At3g52990 Pyruvate kinase in Arabidopsis thaliana

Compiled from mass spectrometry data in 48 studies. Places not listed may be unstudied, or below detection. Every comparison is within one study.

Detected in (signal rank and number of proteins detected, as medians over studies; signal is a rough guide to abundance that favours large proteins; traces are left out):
* leaf epidermis [#160 of 3700 (1 study)]
* leaf epidermis (Arabidopsis thaliana with Fusarium graminearum) [#240 of 3600 (1 study)]
* root [#430 of 7100 (4 studies, 250 to 930)]
* shoot [#670 of 6000 (3 studies, 420 to 1300)]
* whole plant [#590 of 4600 (5 studies, 190 to 3800)]
* seedling [#590 of 4300 (13 studies, middle half 520 to 920)]
* leaf [#510 of 2500 (13 studies, middle half 450 to 640)]
* dry seed [#590 of 2800 (1 study)]
* seedling (Arabidopsis thaliana with Actinacidiphila bryophytorum) [#640 of 2400 (1 study)]
* seedling (Arabidopsis thaliana with Actinacidiphila cocklensis) [#650 of 2400 (1 study)]
* seed [#530 of 1400 (3 studies, 470 to 550)]
* rosette [#800 of 3100 (4 studies, 260 to 990)]
* mature pollen [#1400 of 3700 (1 study)]

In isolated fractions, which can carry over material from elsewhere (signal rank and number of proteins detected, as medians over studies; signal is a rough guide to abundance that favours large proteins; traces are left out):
* leaf, ammonium sulfate fraction [#100 of 1300 (1 study)]
* cotyledon, soluble fraction [#150 of 1800 (1 study)]
* hypocotyl, cytosol [#260 of 2900 (1 study)]
* leaf, apoplastic fluid [#240 of 1300 (1 study)]
* seed, polysomes [#580 of 5300 (1 study)]
* seed, monosomes [#820 of 6300 (1 study)]
* cell suspension culture, soluble fraction [#1100 of 6000 (1 study)]

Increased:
* G. diazotrophicus PAL5 volatiles (21 days) vs no volatiles [roots of Arabidopsis thaliana seedlings]: 4.4× (n=3)
* 150 mM NaCl for 2 days vs untreated, in Col-0 [seedlings of Arabidopsis thaliana Col-0]: 1.5× (n=3)